NPC2 – NPC intracellular cholesterol transporter 2, Bos taurus

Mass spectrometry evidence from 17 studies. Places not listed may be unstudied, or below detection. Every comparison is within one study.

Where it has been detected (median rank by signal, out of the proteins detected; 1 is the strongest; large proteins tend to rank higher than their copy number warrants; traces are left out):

myoblasts — no. 73 of 4800 (1 study)
milk — no. 28 of 400 (3 studies, 24 to 80)
yogurt (microbial community with Bos taurus) — no. 34 of 580 (1 study)
kefir (microbial community with Bos taurus) — no. 39 of 390 (1 study)
sour cream (microbial community with Bos taurus) — no. 44 of 400 (1 study)
vitreous humor — no. 110 of 1200 (1 study)
cottage cheese (microbial community with Bos taurus) — no. 85 of 700 (1 study)
milk (Bos mutus with Bos taurus) — no. 69 of 410 (1 study)
Brie cheese (microbial community with Bos taurus) — no. 140 of 1400 (1 study)
rumen wall — no. 130 of 560 (1 study)
kidney — no. 500 of 5200 (1 study)
sperm — no. 300 of 1600 (2 studies, 120 to 470)
liver — no. 370 of 720 (1 study)
testis — no. 1300 of 4400 (1 study)
milk somatic cells — no. 890 of 1500 (1 study)
submandibular gland — no. 1500 of 3100 (1 study)
anterior pituitary — no. 2300 of 3800 (1 study)

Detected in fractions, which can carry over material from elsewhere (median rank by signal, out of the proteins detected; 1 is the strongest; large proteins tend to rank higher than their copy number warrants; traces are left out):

milk, extracellular vesicles — no. 24 of 490 (1 study)
seminal plasma, extracellular vesicles — no. 55 of 1800 (1 study)
infant formula, extracellular vesicles — no. 45 of 480 (1 study)

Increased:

injury plus cytokines vs untreated, in culture medium of knee articular cartilage explants from 1-2-week-old calves: 3.1x (n=3)

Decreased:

heat inactivation after EV depletion vs no heat inactivation, in small extracellular vesicles isolated by ultracentrifugation from foetal bovine serum: 3.1x (n=3)
heat inactivation after EV depletion vs heat inactivation before EV depletion, in small extracellular vesicles isolated by ultracentrifugation from foetal bovine serum: 4x (n=3)
conventional differentiation medium vs undifferentiated myoblasts in myoblast medium, in primary bovine myoblast lines derived from skeletal muscle and expanded in culture: 2.1x (n=2)